PA14_47360 (Putative oligopeptidase), Pseudomonas aeruginosa

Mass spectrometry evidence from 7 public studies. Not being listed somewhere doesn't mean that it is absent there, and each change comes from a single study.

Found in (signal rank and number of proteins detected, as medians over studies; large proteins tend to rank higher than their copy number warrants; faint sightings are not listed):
• pellicle biofilm  rank 350 of 1800 (1 study)
• cultured cells  rank 1300 of 2600 (7 studies, 360 to 1700)

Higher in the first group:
• nutrient-replete growth vs 48 h nitrogen starvation — Pseudomonas aeruginosa UCBPP-PA14 cells in MOPS minimal medium — 2x (n=4)